# PF3D7_0210200 (Uncharacterized protein PF3D7_0210200) in Plasmodium falciparum [O96185]

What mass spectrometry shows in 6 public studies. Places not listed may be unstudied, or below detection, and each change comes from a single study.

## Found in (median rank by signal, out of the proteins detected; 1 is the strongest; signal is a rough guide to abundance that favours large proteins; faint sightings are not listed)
* ookinetes	rank 730 of 1400 (1 study)
* stage V gametocytes	rank 1300 of 2300 (1 study)
* cultured cells	rank 1800 of 3800 (2 studies, 1600 to 1900)
* asexual blood stage (Plasmodium falciparum with Homo sapiens)	rank 2300 of 5900 (1 study)
* gametocytes	rank 1700 of 3300 (2 studies, 1300 to 2200)

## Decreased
* Plasmodium falciparum parasites in cultured human red blood cells, whole cell lysate | GID1 knockout vs wild type | 1.8x (n=5)
* Plasmodium falciparum parasites in cultured human red blood cells, whole cell lysate | GID2 knockout vs wild type | 2.9x (n=5)
* Plasmodium falciparum IGP2 gametocytes in cultured human red blood cells | DPL deletion vs wild type, day 6 | 1.6x (n=4)
* Plasmodium falciparum IGP2 gametocytes in cultured human red blood cells | DPL deletion vs wild type, day 9 | 2.3x (n=4)
* Plasmodium falciparum IGP2 gametocytes in cultured human red blood cells | DPL deletion vs wild type, day 12 | 3.8x (n=4)